Title: VIT_14s0030g02170 (EF-hand domain-containing protein), Vitis vinifera

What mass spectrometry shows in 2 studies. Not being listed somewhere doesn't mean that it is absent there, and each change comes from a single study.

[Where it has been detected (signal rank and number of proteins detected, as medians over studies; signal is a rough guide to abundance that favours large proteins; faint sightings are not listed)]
  leaf petiole	#650 of 3900 (1 study)
  leaf petiole (Vitis vinifera with Grapevine red blotch virus)	#690 of 4000 (1 study)
  berry mesocarp	#940 of 1400 (1 study)
  leaf (Vitis vinifera with Grapevine red blotch virus)	#2100 of 3000 (1 study)

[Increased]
  post-veraison vs pre-veraison, in berry mesocarp of Niagara Rosada grapevine: 1.8x (n=3)
  post-veraison vs veraison, in berry mesocarp of Niagara Rosada grapevine: 1.6x (n=3)